fruA (protein-N(pi)-phosphohistidine--D-fructose phosphotransferase) in Pseudomonas aeruginosa

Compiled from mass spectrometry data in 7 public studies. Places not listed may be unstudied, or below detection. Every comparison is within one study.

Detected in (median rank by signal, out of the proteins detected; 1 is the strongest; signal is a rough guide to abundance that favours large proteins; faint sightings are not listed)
cultured cells | rank 1600 of 3000 (4 studies, 940 to 1800)
cultured cells (Pseudomonas aeruginosa with Pseudomonas phage phiKZ) | rank 1600 of 3000 (2 studies, 1500 to 1700)
cultured cells (Pseudomonas aeruginosa with Pseudomonas phage WCHPA-P1) | rank 2000 of 3400 (1 study)

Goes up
oxaborole-resistant mutant 5 vs wild type — Pseudomonas aeruginosa cultured in LB medium to early stationary phase — 1.6-fold (n=4)
oxaborole-resistant mutant 10 vs wild type — Pseudomonas aeruginosa cultured in LB medium to early stationary phase — 1.8-fold (n=4)
oxaborole-resistant mutant 11 vs wild type — Pseudomonas aeruginosa cultured in LB medium to early stationary phase — 1.7-fold (n=4)

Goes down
nutrient-replete growth vs 48 h nitrogen starvation — Pseudomonas aeruginosa UCBPP-PA14 cells in MOPS minimal medium — 5.5-fold (n=4)